acyP – Acylphosphatase, Bacillus subtilis

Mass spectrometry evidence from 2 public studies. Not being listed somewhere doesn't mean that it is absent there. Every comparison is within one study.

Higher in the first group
• 3% ethanol (60 min) vs untreated [Bacillus subtilis PY79 wild-type cells]: quantified only in WT ethanol (n=3)
• 3% ethanol (60 min) vs untreated, in stressosome deletion strain [Bacillus subtilis PY79 cells with clean deletion of rsbRA-rsbS and all other stressosome components]: quantified only in Deletion ethanol (n=3)
• 3% ethanol (60 min) vs untreated, in rsbRA/rsbS stop-codon strain [Bacillus subtilis PY79 cells with stop codons in rsbRA and rsbS and deletion of other stressosome components]: quantified only in Stop ethanol (n=3)
• 15 min at 54 °C vs before heat shock, wild type [Bacillus subtilis cultures grown in LB medium at 37 °C]: quantified only in WT 15 min (n=3)
• 30 min at 54 °C vs before heat shock, wild type [Bacillus subtilis cultures grown in LB medium at 37 °C]: quantified only in WT 30 min (n=3)
• 60 min at 54 °C vs before heat shock, wild type [Bacillus subtilis cultures grown in LB medium at 37 °C]: quantified only in WT 60 min (n=3)